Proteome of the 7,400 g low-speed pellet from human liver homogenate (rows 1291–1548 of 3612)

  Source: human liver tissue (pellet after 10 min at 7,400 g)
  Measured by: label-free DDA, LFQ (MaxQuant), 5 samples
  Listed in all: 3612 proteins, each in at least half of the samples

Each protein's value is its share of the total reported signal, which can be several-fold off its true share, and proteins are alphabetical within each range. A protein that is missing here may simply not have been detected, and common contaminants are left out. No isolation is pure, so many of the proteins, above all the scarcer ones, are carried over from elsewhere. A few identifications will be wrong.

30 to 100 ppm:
  ATP-binding cassette sub-family A member 6 (ABCA6)
  ATP-binding cassette sub-family B member 10, mitochondrial (ABCB10)
  Phosphatidylcholine translocator ABCB4 (ABCB4)
  Iron-sulfur clusters transporter ABCB7, mitochondrial (ABCB7)
  ATP-binding cassette sub-family C member 3 (ABCC3)
  ATP-binding cassette sub-family F member 1 (ABCF1)
  Phosphatidylserine lipase ABHD16A (ABHD16A)
  Long-chain specific acyl-CoA dehydrogenase, mitochondrial (ACADL)
  Acyl-CoA-binding domain-containing protein 4 (ACBD4)
  ATP-citrate synthase (ACLY)
  Acyl-coenzyme A thioesterase 9, mitochondrial (ACOT9)
  Lysosomal acid phosphatase (ACP2)
  Double-stranded RNA-specific adenosine deaminase (ADAR)
  Adenosine kinase (ADK)
  Acylglycerol kinase, mitochondrial (AGK)
  Alkyldihydroxyacetonephosphate synthase, peroxisomal (AGPS)
  Ankyrin-1 (ANK1)
  Annexin A1 (ANXA1)
  AP-1 complex subunit mu-1 (AP1M1)
  Acylamino-acid-releasing enzyme (APEH)
  Apolipoprotein C-II (APOC2)
  Adenine phosphoribosyltransferase (APRT)
  ADP-ribosylation factor 4 (ARF4)
  PRA1 family protein 3 (ARL6IP5)
  Actin-related protein 2/3 complex subunit 1A (ARPC1A)
  Arylsulfatase A (ARSA)
  ATP synthase F(0) complex subunit j, mitochondrial (ATP5MJ)
  Zinc-alpha-2-glycoprotein (AZGP1)
  Bcl-2-like protein 13 (BCL2L13)
  Myc box-dependent-interacting protein 1 (BIN1)
  Mitotic checkpoint protein BUB3 (BUB3)
  Complement component C9 (C9)
  Calpain-5 (CAPN5)
  Calcium-regulated heat-stable protein 1 (CARHSP1)
  Scavenger receptor cysteine-rich type 1 protein M130 (CD163)
  Cell division control protein 42 homolog (CDC42)
  CDK5 regulatory subunit-associated protein 3 (CDK5RAP3)
  Phosphatidate cytidylyltransferase 2 (CDS2)
  Cell adhesion molecule CEACAM1 (CEACAM1)
  Cofilin-2 (CFL2)
  Mitochondrial intermembrane space import and assembly protein 40 (CHCHD4)
  Chitinase domain-containing protein 1 (CHID1)
  CDGSH iron-sulfur domain-containing protein 3, mitochondrial (CISD3)
  C-type lectin domain family 4 member G (CLEC4G)
  Chloride intracellular channel protein 4 (CLIC4)
  Clathrin interactor 1 (CLINT1)
  Calmin (CLMN)
  Clathrin light chain A (CLTA)
  Clathrin light chain B (CLTB)
  Cytochrome c oxidase assembly factor 3 homolog, mitochondrial (COA3)
  Atypical kinase COQ8A, mitochondrial (COQ8A)
  Cytochrome c oxidase subunit 6A1, mitochondrial (COX6A1)
  Cleavage and polyadenylation specificity factor subunit 6 (CPSF6)
  Probable serine carboxypeptidase CPVL (CPVL)
  Cysteine-rich protein 2 (CRIP2)
  Cytochrome P450 20A1 (CYP20A1)
  Cytochrome P450 7B1 (CYP7B1)
  Dynactin subunit 2 (DCTN2)
  N(G),N(G)-dimethylarginine dimethylaminohydrolase 1 (DDAH1)
  Probable ATP-dependent RNA helicase DDX5 (DDX5)
  Derlin-1 (DERL1)
  DnaJ homolog subfamily A member 3, mitochondrial (DNAJA3)
  Dynamin-1-like protein (DNM1L)
  Aspartyl aminopeptidase (DNPEP)
  5-hydroxymethyl-dUMP N-hydrolase (DNPH1)
  Dolichol-phosphate mannosyltransferase subunit 1 (DPM1)
  Dipeptidyl peptidase 2 (DPP7)
  Dynein light chain 2, cytoplasmic (DYNLL2)
  Nondiscriminating glutamyl-tRNA synthetase EARS2, mitochondrial (EARS2)
  Selenocysteine-specific elongation factor (EEFSEC)
  EH domain-containing protein 4 (EHD4)
  Eukaryotic translation initiation factor 2 subunit 2 (EIF2S2)
  Eukaryotic translation initiation factor 3 subunit C (EIF3C/EIF3CL)
  Eukaryotic translation initiation factor 3 subunit E (EIF3E)
  Eukaryotic translation initiation factor 3 subunit L (EIF3L)
  Eukaryotic translation initiation factor 5 (EIF5)
  ER membrane protein complex subunit 1 (EMC1)
  Emerin (EMD)
  Eosinophil peroxidase (EPX)
  Eukaryotic peptide chain release factor subunit 1 (ETF1)
  Coagulation factor XII (F12)
  Prothrombin (F2)
  FAS-associated factor 2 (FAF2)
  Constitutive coactivator of PPAR-gamma-like protein 1 (FAM120A)
  FERM, ARHGEF and pleckstrin domain-containing protein 1 (FARP1)
  Phenylalanine--tRNA ligase beta subunit (FARSB)
  Squalene synthase (FDFT1)
  Farnesyl pyrophosphate synthase (FDPS)
  Fermitin family homolog 3 (FERMT3)
  Four and a half LIM domains protein 1 (FHL1)
  Protein flightless-1 homolog (FLII)
  Dimethylaniline monooxygenase [N-oxide-forming] 4 (FMO4)
  Far upstream element-binding protein 1 (FUBP1)
  Tissue alpha-L-fucosidase (FUCA1)
  Ras GTPase-activating protein-binding protein 1 (G3BP1)
  Guanine deaminase (GDA)
  Glutamine--fructose-6-phosphate aminotransferase [isomerizing] 1 (GFPT1)
  Glutathione hydrolase 1 proenzyme (GGT1/GGT3P/GGT2P)
  GH3 domain-containing protein (GHDC)
  Gap junction beta-1 protein (GJB1)
  Lactoylglutathione lyase (GLO1)
  Guanine nucleotide-binding protein subunit alpha-11 (GNA11)
  Guanine nucleotide-binding protein G(i) subunit alpha-3 (GNAI3)
  Guanine nucleotide-binding protein G(s) subunit alpha isoforms short (GNAS)
  Guanine nucleotide-binding protein G(I)/G(S)/G(O) subunit gamma-12 (GNG12)
  Guanine nucleotide-binding protein G(I)/G(S)/G(O) subunit gamma-5 (GNG5)
  Phospholipid hydroperoxide glutathione peroxidase GPX4 (GPX4)
  Glutathione reductase, mitochondrial (GSR)
  General transcription factor II-I (GTF2I)
  Histone H1.10 (H1-10)
  Histone H3.2 (H3C15)
  Hepatoma-derived growth factor-related protein 2 (HDGFL2)
  HLA class I histocompatibility antigen, B alpha chain (HLA-B)
  HLA class II histocompatibility antigen, DR alpha chain (HLA-DRA)
  Signal peptide peptidase (HM13)
  High mobility group protein B2 (HMGB2)
  Heterogeneous nuclear ribonucleoprotein D-like (HNRNPDL)
  Protein HTATIP2 (HTATIP2)
  Serine protease HTRA2, mitochondrial (HTRA2)
  Isocitrate dehydrogenase [NAD] subunit beta, mitochondrial (IDH3B)
  Isopentenyl-diphosphate Delta-isomerase 1 (IDI1)
  Inhibin beta E chain (INHBE)
  Importin-5 (IPO5)
  Lysine-specific demethylase 2A (KDM2A)
  Delta(14)-sterol reductase LBR (LBR)
  Legumain (LGMN)
  Apolipoprotein(a) (LPA)
  Lipoma-preferred partner (LPP)
  Leucine-rich repeat flightless-interacting protein 2 (LRRFIP2)
  Lymphocyte-specific protein 1 (LSP1)
  Lipolysis-stimulated lipoprotein receptor (LSR)
  m-AAA protease-interacting protein 1, mitochondrial (MAIP1)
  Malignant T-cell-amplified sequence 1 (MCTS1)
  Methyl-CpG-binding protein 2 (MECP2)
  LRP chaperone MESD (MESD)
  Methylated-DNA--protein-cysteine methyltransferase (MGMT)
  Macrophage mannose receptor 1 (MRC1)
  Cytochrome c oxidase subunit 1 (MT-CO1)
  NADH-ubiquinone oxidoreductase chain 5 (MT-ND5)
  Metallothionein-1X (MT1X/MT1G/MT2A/…)
  Mevalonate kinase (MVK)
  Myosin-11 (MYH11)
  Unconventional myosin-VI (MYO6)
  N-acylethanolamine-hydrolyzing acid amidase (NAAA)
  Nascent polypeptide-associated complex subunit alpha (NACA)
  Alpha-N-acetylglucosaminidase (NAGLU)
  Asparaginyl-tRNA synthetase (NARS2)
  N-acetyltransferase 8 (NAT8)
  NADH dehydrogenase [ubiquinone] 1 beta subcomplex subunit 1 (NDUFB1)
  NADH dehydrogenase [ubiquinone] 1 beta subcomplex subunit 11, mitochondrial (NDUFB11)
  NADH dehydrogenase [ubiquinone] 1 beta subcomplex subunit 5, mitochondrial (NDUFB5)
  NADH dehydrogenase [ubiquinone] 1 beta subcomplex subunit 8, mitochondrial (NDUFB8)
  NADH dehydrogenase [ubiquinone] iron-sulfur protein 5 (NDUFS5)
  Nuclear factor 1 C-type (NFIC)
  Na(+)/H(+) exchange regulatory cofactor NHE-RF2 (NHERF2)
  Deaminated glutathione amidase (NIT1)
  NLR family member X1 (NLRX1)
  Nucleobindin-2 (NUCB2)
  Nuclear ubiquitous casein and cyclin-dependent kinase substrate 1 (NUCKS1)
  U8 snoRNA-decapping enzyme (NUDT16)
  Cleavage and polyadenylation specificity factor subunit 5 (NUDT21)
  Ornithine aminotransferase, mitochondrial (OAT)
  Mimecan (OGN)
  Optic atrophy 3 protein (OPA3)
  5-oxoprolinase (OPLAH)
  3-oxoacyl-[acyl-carrier-protein] synthase, mitochondrial (OXSM)
  Polyadenylate-binding protein 2 (PABPN1/BCL2L2)
  Protein kinase C and casein kinase substrate in neurons protein 2 (PACSIN2)
  Protein kinase C and casein kinase substrate in neurons protein 3 (PACSIN3)
  Poly(rC)-binding protein 2 (PCBP2)
  Peroxisomal membrane protein 11B (PEX11B)
  Peroxisomal membrane protein 11C (PEX11G)
  6-phosphogluconolactonase (PGLS)
  Phosphorylase b kinase regulatory subunit beta (PHKB)
  Phosphoinositide 3-kinase adapter protein 1 (PIK3AP1)
  Presequence protease, mitochondrial (PITRM1)
  1-phosphatidylinositol 4,5-bisphosphate phosphodiesterase eta-1 (PLCH1)
  5'-3' exonuclease PLD3 (PLD3)
  Pinin (PNN)
  Purine nucleoside phosphorylase (PNP)
  GDP-fucose protein O-fucosyltransferase 1 (POFUT1)
  Periostin (POSTN)
  Serine/threonine-protein phosphatase 6 regulatory subunit 2 (PPP6R2)
  Ribose-phosphate pyrophosphokinase 1 (PRPS1)
  Proteasome subunit beta type-1 (PSMB1)
  Proteasome subunit beta type-3 (PSMB3)
  Proteasome subunit beta type-6 (PSMB6)
  26S proteasome regulatory subunit 8 (PSMC5)
  26S proteasome regulatory subunit 10B (PSMC6)
  26S proteasome non-ATPase regulatory subunit 1 (PSMD1)
  26S proteasome non-ATPase regulatory subunit 13 (PSMD13)
  26S proteasome non-ATPase regulatory subunit 3 (PSMD3)
  Prostaglandin F2 receptor negative regulator (PTGFRN)
  Prostaglandin reductase 3 (PTGR3)
  Parathymosin (PTMS)
  Transcriptional activator protein Pur-alpha (PURA)
  Ras-related protein Rab-18 (RAB18)
  Ras-related protein Rab-4A (RAB4A)
  Retinol-binding protein 5 (RBP5)
  Retinol dehydrogenase 14 (RDH14)
  Eosinophil cationic protein (RNASE3)
  E3 ubiquitin-protein ligase RNF213 (RNF213)
  Small ribosomal subunit protein uS14 (RPS29)
  Small ribosomal subunit protein eS4, Y isoform 1 (RPS4Y1)
  Ribosomal L1 domain-containing protein 1 (RSL1D1)
  Reticulon-1 (RTN1)
  RNA transcription, translation and transport factor protein (RTRAF)
  RuvB-like 1 (RUVBL1)
  RuvB-like 2 (RUVBL2)
  Protein S100-A10 (S100A10)
  Serine--tRNA ligase, cytoplasmic (SARS1)
  Ribosome maturation protein SBDS (SBDS)
  Sec1 family domain-containing protein 1 (SCFD1)
  Protein SCO1 homolog, mitochondrial (SCO1)
  Epimerase family protein SDR39U1 (SDR39U1)
  SEC23-interacting protein (SEC23IP)
  Leukocyte elastase inhibitor (SERPINB1)
  Sialate O-acetylesterase (SIAE)
  Monocarboxylate transporter 1 (SLC16A1)
  Mitochondrial glutamate carrier 1 (SLC25A22)
  ADP/ATP translocase 3 (SLC25A6)
  Long-chain fatty acid transport protein 3 (SLC27A3)
  Metal cation symporter ZIP14 (SLC39A14)
  U2 small nuclear ribonucleoprotein A' (SNRPA1)
  Small nuclear ribonucleoprotein Sm D1 (SNRPD1)
  Small nuclear ribonucleoprotein G (SNRPG/SNRPGP15)
  Sorting nexin-5 (SNX5)
  Sorting nexin-9 (SNX9)
  Protein SON (SON)
  Mitochondrial inner membrane m-AAA protease component paraplegin (SPG7)
  Signal recognition particle subunit SRP68 (SRP68)
  Serine/arginine-rich splicing factor 10 (SRSF10)
  Stress-induced-phosphoprotein 1 (STIP1)
  SUN domain-containing protein 2 (SUN2)
  TAR DNA-binding protein 43 (TARDBP)
  Protein TFG (TFG)
  Transferrin receptor protein 2 (TFR2)
  Delta(14)-sterol reductase TM7SF2 (TM7SF2)
  Transmembrane 9 superfamily member 2 (TM9SF2)
  Calcium load-activated calcium channel (TMCO1)
  Transmembrane emp24 domain-containing protein 5 (TMED5)
  Transmembrane protein 33 (TMEM33)
  Thymosin beta-4 (TMSB4X)
  182 kDa tankyrase-1-binding protein (TNKS1BP1)
  Toll-interacting protein (TOLLIP)
  DNA topoisomerase 1 (TOP1)
  Tetratricopeptide repeat protein 38 (TTC38)
  Tubulin alpha-4A chain (TUBA4A)
  Twinfilin-2 (TWF2)
  Splicing factor U2AF 35 kDa subunit (U2AF1)
  Ubiquitin-conjugating enzyme E2 N (UBE2N)
  Ubiquitin-conjugating enzyme E2 variant 1 (UBE2V1)
  UDP-glucuronosyltransferase 2A3 (UGT2A3)
  UDP-glucuronosyltransferase 2B17 (UGT2B17)
  Ubiquitin carboxyl-terminal hydrolase 5 (USP5)
  Vacuolar protein sorting-associated protein 29 (VPS29)
  Tyrosine--tRNA ligase, mitochondrial (YARS2)
  14-3-3 protein eta (YWHAH)